## Staphylococcus aureus JE2 ancestral strain proteome in Pseudomonas aeruginosa supernatant versus plain TSB

The ancestral Staphylococcus aureus JE2 strain, a USA300 MRSA, was grown in 70% tryptic soy broth mixed with 30% cell-free spent supernatant of Pseudomonas aeruginosa PAO1, and compared with growth in 100% tryptic soy broth. The spent supernatant carries P. aeruginosa products that inhibit S. aureus, such as quinolones that block respiration. It is also partly depleted of nutrients.

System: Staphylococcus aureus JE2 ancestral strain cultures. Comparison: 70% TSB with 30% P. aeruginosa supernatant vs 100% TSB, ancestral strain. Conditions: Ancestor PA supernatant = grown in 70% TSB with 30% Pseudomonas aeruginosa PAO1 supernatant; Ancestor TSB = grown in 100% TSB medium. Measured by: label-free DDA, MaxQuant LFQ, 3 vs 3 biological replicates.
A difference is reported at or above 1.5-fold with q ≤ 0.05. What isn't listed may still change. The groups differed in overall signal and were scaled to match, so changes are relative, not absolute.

Of 1214 proteins tested, 117 were higher and 153 lower in “Ancestor PA supernatant” than in “Ancestor TSB”.

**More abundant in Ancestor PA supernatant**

| gene or accession | protein name | fold |
| --- | --- | --- |
| lcl_CP020619.1_prot_ARG45437.1_966 | glycerophosphodiester phosphodiesterase | 44-fold |
| lcl_CP020619.1_prot_ARG45775.1_1318 | 2-oxoacid ferredoxin oxidoreductase | 25-fold |
| lcl_CP020619.1_prot_ARG46703.1_2302 | DNA starvation/stationary phase protection protein | 16-fold |
| lcl_CP020619.1_prot_ARG45774.1_1317 | 2-oxoglutarate ferredoxin oxidoreductase subunit alpha | 13-fold |
| lcl_CP020619.1_prot_ARG44596.1_64 | carbamate kinase | 11-fold |
| lcl_CP020619.1_prot_ARG45343.1_866 | thermonuclease | 11-fold |
| lcl_CP020619.1_prot_ARG44597.1_65 | ornithine carbamoyltransferase 1, catabolic | 10-fold |
| lcl_CP020619.1_prot_ARG44600.1_68 | arginine deiminase | 9-fold |
| lcl_CP020619.1_prot_ARG47095.1_2725 | lactate dehydrogenase | 7.1-fold |
| lcl_CP020619.1_prot_ARG47340.1_1192 | hypothetical protein | 6.8-fold |
| lcl_CP020619.1_prot_ARG44766.1_253 | hypothetical protein | 6.4-fold |
| lcl_CP020619.1_prot_ARG44755.1_239 | formate acetyltransferase | 6.1-fold |
| lcl_CP020619.1_prot_ARG46119.1_1677 | superoxide dismutase | 5.8-fold |
| lcl_CP020619.1_prot_ARG46958.1_2575 | nitrate reductase subunit alpha | 5.8-fold |
| lcl_CP020619.1_prot_ARG44921.1_417 | peroxiredoxin | 5.8-fold |
| lcl_CP020619.1_prot_ARG45085.1_589 | FMN-dependent NADH-azoreductase | 5.4-fold |
| lcl_CP020619.1_prot_ARG47196.1_2833 | sulfite reductase | 5.3-fold |
| lcl_CP020619.1_prot_ARG46957.1_2574 | nitrate reductase subunit beta | 5.2-fold |
| lcl_CP020619.1_prot_ARG45758.1_1300 | 30S ribosomal protein S15 | 5.1-fold |
| lcl_CP020619.1_prot_ARG45655.1_1191 | carbamate kinase 1 | 4.9-fold |
| lcl_CP020619.1_prot_ARG47122.1_2754 | ATP-dependent Clp protease ATP-binding subunit | 4.9-fold |
| lcl_CP020619.1_prot_ARG44768.1_255 | nitric oxide dioxygenase | 4.9-fold |
| lcl_CP020619.1_prot_ARG46239.1_1803 | threonine--tRNA ligase | 4.8-fold |
| lcl_CP020619.1_prot_ARG45654.1_1190 | ornithine carbamoyltransferase | 4.5-fold |
| lcl_CP020619.1_prot_ARG45985.1_1538 | ferredoxin | 4.1-fold |
| lcl_CP020619.1_prot_ARG44920.1_416 | alkyl hydroperoxide reductase subunit F | 3.8-fold |
| lcl_CP020619.1_prot_ARG44789.1_277 | iron-sulfur cluster repair protein ScdA | 3.7-fold |
| lcl_CP020619.1_prot_ARG46913.1_2526 | multidrug efflux protein | 3.7-fold |
| lcl_CP020619.1_prot_ARG44972.1_473 | hypothetical protein | 3.5-fold |
| lcl_CP020619.1_prot_ARG47177.1_2814 | class I fructose-bisphosphate aldolase | 3.4-fold |
| lcl_CP020619.1_prot_ARG45940.1_1490 | alanine dehydrogenase | 3.4-fold |
| lcl_CP020619.1_prot_ARG46080.1_1638 | hypothetical protein | 3.3-fold |
| lcl_CP020619.1_prot_ARG45939.1_1489 | serine/threonine dehydratase | 3.3-fold |
| lcl_CP020619.1_prot_ARG45232.1_748 | hypothetical protein | 3.3-fold |
| lcl_CP020619.1_prot_ARG46324.1_1892 | MarR family transcriptional regulator | 3.2-fold |
| lcl_CP020619.1_prot_ARG47094.1_2724 | NAD(P)H-dependent oxidoreductase | 3.2-fold |
| lcl_CP020619.1_prot_ARG45095.1_599 | glucosamine-6-phosphate deaminase | 3.2-fold |
| lcl_CP020619.1_prot_ARG46763.1_2366 | 2,5-diketo-D-gluconic acid reductase | 3.2-fold |
| lcl_CP020619.1_prot_ARG46394.1_1972 | ferrochelatase | 3.1-fold |
| lcl_CP020619.1_prot_ARG46770.1_2374 | acetolactate synthase | 3.1-fold |
| lcl_CP020619.1_prot_ARG45284.1_802 | iron ABC transporter substrate-binding protein | 3-fold |
| lcl_CP020619.1_prot_ARG46769.1_2373 | acetolactate decarboxylase | 3-fold |
| lcl_CP020619.1_prot_ARG46483.1_2068 | nitric oxide synthase oxygenase | 2.9-fold |
| lcl_CP020619.1_prot_ARG47387.1_2603 | gamma-hemolysin component A | 2.9-fold |
| lcl_CP020619.1_prot_ARG46267.1_1833 | universal stress protein UspA | 2.9-fold |
| lcl_CP020619.1_prot_ARG45608.1_1142 | DNA-binding protein | 2.8-fold |
| lcl_CP020619.1_prot_ARG45522.1_1053 | 2-succinyl-5-enolpyruvyl-6-hydroxy-3-cyclohexene-1-carboxylate synthase | 2.7-fold |
| lcl_CP020619.1_prot_ARG44663.1_140 | diacetyl reductase ((S)-acetoin forming) | 2.6-fold |
| lcl_CP020619.1_prot_ARG46751.1_2353 | NADP-dependent oxidoreductase | 2.5-fold |
| lcl_CP020619.1_prot_ARG45391.1_918 | iron-sulfur cluster assembly scaffold protein NifU | 2.5-fold |
| lcl_CP020619.1_prot_ARG44807.1_298 | glycyl-glycine endopeptidase LytM | 2.5-fold |
| lcl_CP020619.1_prot_ARG44878.1_371 | LLM class flavin-dependent oxidoreductase | 2.5-fold |
| lcl_CP020619.1_prot_ARG47164.1_2800 | VOC family protein | 2.4-fold |
| lcl_CP020619.1_prot_ARG47161.1_2797 | dihydroorotate dehydrogenase (quinone) | 2.4-fold |
| lcl_CP020619.1_prot_ARG44993.1_494 | PTS trehalose transporter subunit IIBC | 2.4-fold |
| lcl_CP020619.1_prot_ARG44980.1_481 | cystathionine gamma-synthase | 2.4-fold |
| lcl_CP020619.1_prot_ARG45084.1_588 | HAD family hydrolase | 2.4-fold |
| lcl_CP020619.1_prot_ARG46740.1_2341 | ABC transporter substrate-binding protein | 2.3-fold |
| lcl_CP020619.1_prot_ARG46185.1_1747 | LLM class flavin-dependent oxidoreductase | 2.2-fold |
| lcl_CP020619.1_prot_ARG45222.1_738 | Rossman fold protein, TIGR00730 family | 2.2-fold |
| lcl_CP020619.1_prot_ARG45392.1_919 | Fe-S cluster assembly protein SufB | 2.2-fold |
| lcl_CP020619.1_prot_ARG44922.1_418 | NADPH-dependent oxidoreductase | 2.2-fold |
| lcl_CP020619.1_prot_ARG44547.1_7 | NAD(P)H-hydrate dehydratase | 2.2-fold |
| lcl_CP020619.1_prot_ARG46139.1_1699 | 30S ribosomal protein S21 | 2.2-fold |
| lcl_CP020619.1_prot_ARG45830.1_1375 | catalase | 2.2-fold |
| lcl_CP020619.1_prot_ARG46897.1_2510 | galactose mutarotase | 2.2-fold |
| lcl_CP020619.1_prot_ARG44811.1_302 | hypothetical protein | 2.2-fold |
| lcl_CP020619.1_prot_ARG45114.1_618 | heme-binding protein | 2.1-fold |
| lcl_CP020619.1_prot_ARG45198.1_713 | GNAT family N-acetyltransferase | 2.1-fold |
| lcl_CP020619.1_prot_ARG45147.1_662 | alpha/beta hydrolase | 2.1-fold |
| lcl_CP020619.1_prot_ARG44939.1_435 | NAD(P)-dependent oxidoreductase | 2.1-fold |
| lcl_CP020619.1_prot_ARG45107.1_611 | uracil-DNA glycosylase | 2.1-fold |
| lcl_CP020619.1_prot_ARG47020.1_2639 | glycine/betaine ABC transporter ATP-binding protein | 2.1-fold |
| lcl_CP020619.1_prot_ARG45635.1_1170 | non-canonical purine NTP pyrophosphatase | 2.1-fold |
| lcl_CP020619.1_prot_ARG45390.1_917 | aminotransferase | 2-fold |
| lcl_CP020619.1_prot_ARG46595.1_2187 | hydrolase in agr operon | 2-fold |
| lcl_CP020619.1_prot_ARG45300.1_819 | ribosomal subunit interface protein | 2-fold |
| lcl_CP020619.1_prot_ARG47013.1_2632 | epimerase | 2-fold |
| lcl_CP020619.1_prot_ARG45325.1_847 | triose-phosphate isomerase | 2-fold |
| lcl_CP020619.1_prot_ARG45821.1_1365 | hypothetical protein | 1.9-fold |
| lcl_CP020619.1_prot_ARG46845.1_2454 | acyl-CoA dehydrogenase | 1.9-fold |
| lcl_CP020619.1_prot_ARG44796.1_285 | 6-phospho-beta-glucosidase | 1.9-fold |
| lcl_CP020619.1_prot_ARG46446.1_2029 | hypothetical protein | 1.9-fold |
| lcl_CP020619.1_prot_ARG46661.1_2259 | beta-hydroxyacyl-ACP dehydratase | 1.9-fold |
| lcl_CP020619.1_prot_ARG45261.1_777 | lipoteichoic acid synthase | 1.9-fold |
| lcl_CP020619.1_prot_ARG45503.1_1033 | lipoate--protein ligase | 1.9-fold |
| lcl_CP020619.1_prot_ARG46395.1_1973 | uroporphyrinogen decarboxylase | 1.9-fold |
| lcl_CP020619.1_prot_ARG46895.1_2508 | ribose-5-phosphate isomerase | 1.9-fold |
| lcl_CP020619.1_prot_ARG45980.1_1533 | hypothetical protein | 1.9-fold |
| lcl_CP020619.1_prot_ARG46440.1_2022 | glutamine amidotransferase | 1.8-fold |
| lcl_CP020619.1_prot_ARG46393.1_1971 | protoporphyrinogen oxidase | 1.8-fold |
| lcl_CP020619.1_prot_ARG47111.1_2742 | pyruvate oxidase | 1.8-fold |
| lcl_CP020619.1_prot_ARG45572.1_1106 | peptide deformylase | 1.8-fold |
| lcl_CP020619.1_prot_ARG46270.1_1836 | 2-Cys peroxiredoxin | 1.8-fold |
| lcl_CP020619.1_prot_ARG45785.1_1328 | aerobic glycerol-3-phosphate dehydrogenase | 1.8-fold |
| lcl_CP020619.1_prot_ARG46688.1_2287 | fructose-bisphosphate aldolase | 1.7-fold |
| lcl_CP020619.1_prot_ARG46076.1_1634 | phosphogluconate dehydrogenase (NADP(+)-dependent, decarboxylating) | 1.7-fold |
| lcl_CP020619.1_prot_ARG45839.1_1384 | transketolase | 1.7-fold |
| lcl_CP020619.1_prot_ARG46245.1_1809 | dephospho-CoA kinase | 1.7-fold |
| lcl_CP020619.1_prot_ARG46855.1_2465 | hypothetical protein | 1.7-fold |
| lcl_CP020619.1_prot_ARG47223.1_2861 | mannose-6-phosphate isomerase, class I | 1.7-fold |
| lcl_CP020619.1_prot_ARG45561.1_1095 | DUF697 domain-containing protein | 1.7-fold |
| lcl_CP020619.1_prot_ARG45315.1_834 | thioredoxin-disulfide reductase | 1.6-fold |
| lcl_CP020619.1_prot_ARG46669.1_2267 | ATP synthase subunit delta | 1.6-fold |
| lcl_CP020619.1_prot_ARG46782.1_2388 | 50S ribosomal protein L17 | 1.6-fold |
| lcl_CP020619.1_prot_ARG44770.1_257 | L-lactate dehydrogenase | 1.6-fold |
| lcl_CP020619.1_prot_ARG45433.1_961 | NADH-dependent flavin oxidoreductase | 1.6-fold |
| lcl_CP020619.1_prot_ARG46704.1_2303 | hypothetical protein | 1.6-fold |
| lcl_CP020619.1_prot_ARG45928.1_1477 | dihydrofolate reductase | 1.6-fold |
| lcl_CP020619.1_prot_ARG46668.1_2266 | ATP synthase subunit alpha | 1.6-fold |
| lcl_CP020619.1_prot_ARG46716.1_2315 | HAD family hydrolase | 1.6-fold |
| lcl_CP020619.1_prot_ARG44999.1_500 | YbaB/EbfC family nucleoid-associated protein | 1.6-fold |
| lcl_CP020619.1_prot_ARG44556.1_16 | 50S ribosomal protein L9 | 1.5-fold |
| lcl_CP020619.1_prot_ARG45049.1_551 | ATP-dependent Clp protease ATP-binding subunit ClpC | 1.5-fold |
| lcl_CP020619.1_prot_ARG45389.1_916 | Fe-S cluster assembly protein SufD | 1.5-fold |
| lcl_CP020619.1_prot_ARG45742.1_1283 | elongation factor Ts | 1.5-fold |
| lcl_CP020619.1_prot_ARG45388.1_915 | ABC transporter ATP-binding protein | 1.5-fold |

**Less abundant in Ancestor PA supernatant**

| gene or accession | protein name | fold |
| --- | --- | --- |
| lcl_CP020619.1_prot_ARG46477.1_2062 | staphopain A | 180-fold |
| lcl_CP020619.1_prot_ARG44970.1_471 | phenol-soluble modulin alpha 3 peptide | 56-fold |
| lcl_CP020619.1_prot_ARG47225.1_2863 | N-acetylmuramoyl-L-alanine amidase | 49-fold |
| lcl_CP020619.1_prot_ARG45647.1_1183 | alpha-hemolysin | 34-fold |
| lcl_CP020619.1_prot_ARG46580.1_2169 | succinyl-diaminopimelate desuccinylase | 25-fold |
| lcl_CP020619.1_prot_ARG44894.1_389 | 5-methyltetrahydropteroyltriglutamate--homocysteine methyltransferase | 24-fold |
| lcl_CP020619.1_prot_ARG46579.1_2168 | gamma-hemolysin subunit B | 22-fold |
| lcl_CP020619.1_prot_ARG46982.1_2600 | immunoglobulin-binding protein sbi | 21-fold |
| lcl_CP020619.1_prot_ARG47235.1_2873 | serine-rich adhesin | 19-fold |
| lcl_CP020619.1_prot_ARG46509.1_2095 | MAP domain-containing protein | 15-fold |
| lcl_CP020619.1_prot_ARG47236.1_2874 | flavin reductase | 11-fold |
| lcl_CP020619.1_prot_ARG47311.1_252 | nickel ABC transporter substrate-binding protein | 10-fold |
| lcl_CP020619.1_prot_ARG44562.1_22 | hypothetical protein | 10-fold |
| lcl_CP020619.1_prot_ARG45339.1_862 | clumping factor A | 9.4-fold |
| lcl_CP020619.1_prot_ARG44816.1_307 | type VII secretion protein EsaA | 8.5-fold |
| lcl_CP020619.1_prot_ARG44613.1_82 | hypothetical protein | 8.4-fold |
| lcl_CP020619.1_prot_ARG45467.1_996 | peptide ABC transporter substrate-binding protein | 8.1-fold |
| lcl_CP020619.1_prot_ARG45341.1_864 | hypothetical protein | 7.7-fold |
| lcl_CP020619.1_prot_ARG46329.1_1898 | 6,7-dimethyl-8-ribityllumazine synthase | 7.6-fold |
| lcl_CP020619.1_prot_ARG47251.1_2891 | Lipase 1 | 7-fold |
| lcl_CP020619.1_prot_ARG44612.1_81 | copper-translocating P-type ATPase | 6.5-fold |
| lcl_CP020619.1_prot_ARG45369.1_894 | exotoxin | 5.7-fold |
| lcl_CP020619.1_prot_ARG46281.1_1848 | D-3-phosphoglycerate dehydrogenase | 5.4-fold |
| lcl_CP020619.1_prot_ARG46889.1_2502 | imidazolonepropionase | 5.4-fold |
| lcl_CP020619.1_prot_ARG45845.1_1390 | mechanosensitive ion channel protein MscL | 5.3-fold |
| lcl_CP020619.1_prot_ARG46890.1_2503 | urocanate hydratase | 5.1-fold |
| lcl_CP020619.1_prot_ARG47131.1_2764 | copper-exporting P-type ATPase A | 5-fold |
| lcl_CP020619.1_prot_ARG46252.1_1817 | citrate synthase | 4.9-fold |
| lcl_CP020619.1_prot_ARG45633.1_1168 | succinate dehydrogenase iron-sulfur subunit | 4.7-fold |
| lcl_CP020619.1_prot_ARG44859.1_351 | lipase | 4.7-fold |
| lcl_CP020619.1_prot_ARG46140.1_1700 | tRNA (N(6)-L-threonylcarbamoyladenosine(37)-C(2))-methylthiotransferase MtaB | 4.5-fold |
| lcl_CP020619.1_prot_ARG44728.1_212 | permease | 4.2-fold |
| lcl_CP020619.1_prot_ARG46280.1_1847 | aminotransferase class V | 4.1-fold |
| lcl_CP020619.1_prot_ARG46858.1_2468 | CHAP domain-containing protein | 4.1-fold |
| lcl_CP020619.1_prot_ARG44963.1_464 | tandem-type lipoprotein | 4-fold |
| lcl_CP020619.1_prot_ARG46292.1_1859 | acetate--CoA ligase | 3.9-fold |
| lcl_CP020619.1_prot_ARG44573.1_33 | PBP2a family beta-lactam-resistant peptidoglycan transpeptidase MecA | 3.8-fold |
| lcl_CP020619.1_prot_ARG45726.1_1266 | hypothetical protein | 3.7-fold |
| lcl_CP020619.1_prot_ARG46875.1_2487 | MurR/RpiR family transcriptional regulator | 3.7-fold |
| lcl_CP020619.1_prot_ARG45466.1_995 | peptide ABC transporter ATP-binding protein | 3.4-fold |
| lcl_CP020619.1_prot_ARG44983.1_484 | ABC transporter substrate-binding protein | 3.4-fold |
| lcl_CP020619.1_prot_ARG46174.1_1735 | protease | 3.2-fold |
| lcl_CP020619.1_prot_ARG46211.1_1773 | rod shape-determining protein MreC | 3.2-fold |
| lcl_CP020619.1_prot_ARG46971.1_2588 | protein-disulfide isomerase | 3.2-fold |
| lcl_CP020619.1_prot_ARG45382.1_907 | phage capsid protein | 3.2-fold |
| lcl_CP020619.1_prot_ARG45250.1_766 | hypothetical protein | 3.1-fold |
| lcl_CP020619.1_prot_ARG45913.1_1462 | 2-oxoglutarate dehydrogenase E1 component | 3-fold |
| lcl_CP020619.1_prot_ARG45670.1_1207 | cell division protein DivIB | 3-fold |
| lcl_CP020619.1_prot_ARG45667.1_1204 | penicillin-binding protein | 3-fold |
| lcl_CP020619.1_prot_ARG46115.1_1673 | rhomboid family intramembrane serine protease | 3-fold |
| lcl_CP020619.1_prot_ARG45544.1_1077 | 5-(carboxyamino)imidazole ribonucleotide synthase | 2.9-fold |
| lcl_CP020619.1_prot_ARG47086.1_2715 | lantibiotic ABC transporter ATP-binding protein | 2.9-fold |
| lcl_CP020619.1_prot_ARG44671.1_148 | cell wall surface anchor family protein | 2.9-fold |
| lcl_CP020619.1_prot_ARG44912.1_408 | peptidase | 2.9-fold |
| lcl_CP020619.1_prot_ARG44867.1_359 | lipoate--protein ligase | 2.8-fold |
| lcl_CP020619.1_prot_ARG46574.1_2162 | ATP-dependent helicase | 2.7-fold |
| lcl_CP020619.1_prot_ARG47293.1_2936 | tRNA uridine-5-carboxymethylaminomethyl(34) synthesis GTPase MnmE | 2.7-fold |
| lcl_CP020619.1_prot_ARG44724.1_207 | indolepyruvate decarboxylase | 2.7-fold |
| lcl_CP020619.1_prot_ARG45545.1_1078 | phosphoribosylaminoimidazolesuccinocarboxamide synthase | 2.6-fold |
| lcl_CP020619.1_prot_ARG45632.1_1167 | succinate dehydrogenase flavoprotein subunit | 2.6-fold |
| lcl_CP020619.1_prot_ARG46868.1_2479 | hypothetical protein | 2.6-fold |
| lcl_CP020619.1_prot_ARG45658.1_1195 | DNA-binding protein | 2.6-fold |
| lcl_CP020619.1_prot_ARG45912.1_1461 | dihydrolipoyllysine-residue succinyltransferase component of 2-oxoglutarate dehydrogenase complex | 2.6-fold |
| lcl_CP020619.1_prot_ARG45847.1_1393 | aconitate hydratase | 2.6-fold |
| lcl_CP020619.1_prot_ARG46414.1_1994 | class II fumarate hydratase | 2.6-fold |
| lcl_CP020619.1_prot_ARG45145.1_660 | hypothetical protein | 2.6-fold |
| lcl_CP020619.1_prot_ARG46004.1_1558 | phage tail tape measure protein | 2.5-fold |
| lcl_CP020619.1_prot_ARG44557.1_17 | replicative DNA helicase | 2.4-fold |
| lcl_CP020619.1_prot_ARG45893.1_1441 | aspartate-semialdehyde dehydrogenase | 2.4-fold |
| lcl_CP020619.1_prot_ARG46676.1_2274 | serine hydroxymethyltransferase | 2.4-fold |
| lcl_CP020619.1_prot_ARG45548.1_1081 | phosphoribosylformylglycinamidine synthase subunit PurL | 2.4-fold |
| lcl_CP020619.1_prot_ARG45439.1_968 | argininosuccinate synthase | 2.4-fold |
| lcl_CP020619.1_prot_ARG46051.1_1609 |  | 2.4-fold |
| lcl_CP020619.1_prot_ARG44688.1_168 | bifunctional acetaldehyde-CoA/alcohol dehydrogenase | 2.4-fold |
| lcl_CP020619.1_prot_ARG45247.1_763 | two-component sensor histidine kinase | 2.4-fold |
| lcl_CP020619.1_prot_ARG46869.1_2480 | formate dehydrogenase subunit alpha | 2.3-fold |
| lcl_CP020619.1_prot_ARG46714.1_2313 | DNA-binding protein | 2.3-fold |
| lcl_CP020619.1_prot_ARG46118.1_1676 | penicillin-binding protein | 2.3-fold |
| lcl_CP020619.1_prot_ARG45922.1_1471 | serine protease | 2.3-fold |
| lcl_CP020619.1_prot_ARG44559.1_19 | adenylosuccinate synthetase | 2.3-fold |
| lcl_CP020619.1_prot_ARG46599.1_2192 | DNA-binding response regulator | 2.3-fold |
| lcl_CP020619.1_prot_ARG47138.1_2771 | diapolycopene oxygenase | 2.3-fold |
| lcl_CP020619.1_prot_ARG46189.1_1751 | recombinase RarA | 2.3-fold |
| lcl_CP020619.1_prot_ARG45861.1_1408 | regulatory protein MsrR | 2.3-fold |
| lcl_CP020619.1_prot_ARG47381.1_2481 | transcriptional regulator | 2.2-fold |
| lcl_CP020619.1_prot_ARG46834.1_2443 | cyclic pyranopterin monophosphate synthase MoaC | 2.2-fold |
| lcl_CP020619.1_prot_ARG47370.1_2191 | ATP-binding protein | 2.2-fold |
| lcl_CP020619.1_prot_ARG45547.1_1080 | phosphoribosylformylglycinamidine synthase subunit PurQ | 2.2-fold |
| lcl_CP020619.1_prot_ARG45308.1_827 | excinuclease ABC subunit B | 2.2-fold |
| lcl_CP020619.1_prot_ARG46946.1_2563 | transcriptional regulator | 2.2-fold |
| lcl_CP020619.1_prot_ARG45183.1_698 | antibiotic ABC transporter ATP-binding protein | 2.2-fold |
| lcl_CP020619.1_prot_ARG44563.1_23 | hypothetical protein | 2.1-fold |
| lcl_CP020619.1_prot_ARG46642.1_2239 | DEAD/DEAH box family ATP-dependent RNA helicase | 2.1-fold |
| lcl_CP020619.1_prot_ARG45153.1_668 | hypothetical protein | 2.1-fold |
| lcl_CP020619.1_prot_ARG45549.1_1082 | amidophosphoribosyltransferase | 2.1-fold |
| lcl_CP020619.1_prot_ARG46726.1_2326 | arginase | 2.1-fold |
| lcl_CP020619.1_prot_ARG47128.1_2761 | 1-pyrroline-5-carboxylate dehydrogenase | 2.1-fold |
| lcl_CP020619.1_prot_ARG45434.1_962 | Ornithine aminotransferase 2 | 2.1-fold |
| lcl_CP020619.1_prot_ARG45320.1_841 | epimerase | 2-fold |
| lcl_CP020619.1_prot_ARG46615.1_2212 | ketol-acid reductoisomerase | 2-fold |
| lcl_CP020619.1_prot_ARG45833.1_1378 | guanosine monophosphate reductase | 2-fold |
| lcl_CP020619.1_prot_ARG46297.1_1864 | bifunctional 3-deoxy-7-phosphoheptulonate synthase/chorismate mutase | 2-fold |
| lcl_CP020619.1_prot_ARG44565.1_25 | multifunctional 2,3-cyclic-nucleotide 2-phosphodiesterase/5-nucleotidase/3-nucleotidase | 2-fold |
| lcl_CP020619.1_prot_ARG45182.1_697 | D-alanyl-D-alanine carboxypeptidase | 1.9-fold |
| lcl_CP020619.1_prot_ARG46853.1_2463 | transcriptional regulator | 1.9-fold |
| lcl_CP020619.1_prot_ARG46244.1_1808 | aldehyde dehydrogenase | 1.9-fold |
| lcl_CP020619.1_prot_ARG46403.1_1982 | foldase | 1.9-fold |
| lcl_CP020619.1_prot_ARG44799.1_289 | ribokinase | 1.9-fold |
| lcl_CP020619.1_prot_ARG45364.1_889 | methionine import ATP-binding protein MetN 2 | 1.9-fold |
| lcl_CP020619.1_prot_ARG44754.1_238 | lipoprotein | 1.9-fold |
| lcl_CP020619.1_prot_ARG45244.1_760 | transporter associated domain protein | 1.9-fold |
| lcl_CP020619.1_prot_ARG47308.1_210 | outer surface protein | 1.9-fold |
| lcl_CP020619.1_prot_ARG46475.1_2060 | adenylosuccinate lyase | 1.8-fold |
| lcl_CP020619.1_prot_ARG45536.1_1067 | protein FmtA | 1.8-fold |
| lcl_CP020619.1_prot_ARG47312.1_271 | CDP-glycerol--poly(glycerophosphate) glycerophosphotransferase | 1.8-fold |
| lcl_CP020619.1_prot_ARG44984.1_485 | N-acetylmuramoyl-L-alanine amidase | 1.8-fold |
| lcl_CP020619.1_prot_ARG46861.1_2471 | octopine dehydrogenase | 1.8-fold |
| lcl_CP020619.1_prot_ARG44713.1_194 | butyryl-CoA dehydrogenase | 1.8-fold |
| lcl_CP020619.1_prot_ARG45077.1_581 | UDP-glucose 4-epimerase | 1.8-fold |
| lcl_CP020619.1_prot_ARG45551.1_1084 | phosphoribosylglycinamide formyltransferase | 1.8-fold |
| lcl_CP020619.1_prot_ARG46194.1_1756 | cell wall amidase | 1.8-fold |
| lcl_CP020619.1_prot_ARG45416.1_943 | FAD-dependent oxidoreductase | 1.8-fold |
| lcl_CP020619.1_prot_ARG45528.1_1059 | N-acetyl-L,L-diaminopimelate aminotransferase | 1.8-fold |
| lcl_CP020619.1_prot_ARG47268.1_2909 | lactonase | 1.7-fold |
| lcl_CP020619.1_prot_ARG44550.1_10 | serine--tRNA ligase | 1.7-fold |
| lcl_CP020619.1_prot_ARG45366.1_891 | methionine ABC transporter substrate-binding protein | 1.7-fold |
| lcl_CP020619.1_prot_ARG45550.1_1083 | phosphoribosylformylglycinamidine cyclo-ligase | 1.7-fold |
| lcl_CP020619.1_prot_ARG45771.1_1314 | ribonuclease Y | 1.7-fold |
| lcl_CP020619.1_prot_ARG46328.1_1897 | proline dehydrogenase | 1.7-fold |
| lcl_CP020619.1_prot_ARG47224.1_2862 | phage infection protein | 1.7-fold |
| lcl_CP020619.1_prot_ARG45730.1_1270 | succinyl-CoA ligase subunit alpha | 1.7-fold |
| lcl_CP020619.1_prot_ARG45430.1_958 | kinase | 1.6-fold |
| lcl_CP020619.1_prot_ARG47337.1_1076 | 5-(carboxyamino)imidazole ribonucleotide mutase | 1.6-fold |
| lcl_CP020619.1_prot_ARG45840.1_1385 | hypothetical protein | 1.6-fold |
| lcl_CP020619.1_prot_ARG45681.1_1221 | bifunctional pyrimidine operon transcriptional regulator/uracil phosphoribosyltransferase | 1.6-fold |
| lcl_CP020619.1_prot_ARG45056.1_559 | 23S rRNA (guanosine(2251)-2-O)-methyltransferase RlmB | 1.6-fold |
| lcl_CP020619.1_prot_ARG46410.1_1990 | transcriptional regulator | 1.6-fold |
| lcl_CP020619.1_prot_ARG47211.1_2848 | clumping factor B | 1.5-fold |
| lcl_CP020619.1_prot_ARG44542.1_2 | DNA polymerase III subunit beta | 1.5-fold |
| lcl_CP020619.1_prot_ARG47099.1_2729 | class A sortase SrtA | 1.5-fold |
| lcl_CP020619.1_prot_ARG45770.1_1313 | DNA recombination/repair protein RecA | 1.5-fold |
| lcl_CP020619.1_prot_ARG45452.1_981 | chaperone protein ClpB | 1.5-fold |
| lcl_CP020619.1_prot_ARG44953.1_450 | type I restriction-modification system subunit M | 1.5-fold |

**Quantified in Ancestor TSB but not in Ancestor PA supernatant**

| gene or accession | description | replicates detected |
| --- | --- | --- |
| lcl_CP020619.1_prot_ARG46596.1_2188 | delta-hemolysin | 3/3 |
| lcl_CP020619.1_prot_ARG46423.1_2003 | ABC transporter permease | 3/3 |
| lcl_CP020619.1_prot_ARG46290.1_1857 | iron-regulated surface determinant protein H | 3/3 |
| lcl_CP020619.1_prot_ARG44548.1_8 | histidine ammonia-lyase | 3/3 |
| lcl_CP020619.1_prot_ARG45992.1_1546 | leucotoxin LukD | 3/3 |
| lcl_CP020619.1_prot_ARG44981.1_482 | methionine import ATP-binding protein MetN 1 | 3/3 |
| lcl_CP020619.1_prot_ARG45249.1_765 | DoxX family protein | 3/3 |
| lcl_CP020619.1_prot_ARG44965.1_466 | hypothetical protein | 3/3 |
| lcl_CP020619.1_prot_ARG44961.1_462 | tandem-type lipoprotein | 3/3 |
| lcl_CP020619.1_prot_ARG44916.1_412 | histidine phosphatase family protein | 3/3 |

Many agr-regulated virulence factors fall sharply with supernatant, among them staphopain A, phenol-soluble modulin alpha 3, alpha-hemolysin and gamma-hemolysin subunit B, and delta-hemolysin and leucotoxin LukD are not detected. Arginine deiminase, ornithine carbamoyltransferase, carbamate kinase, nitrate reductase, lactate dehydrogenase and formate acetyltransferase rise, along with superoxide dismutase, peroxiredoxin and alkyl hydroperoxide reductase. This points to fermentative metabolism and an oxidative-stress response. Because the control is undiluted medium, part of the change may reflect nutrient dilution rather than P. aeruginosa products alone.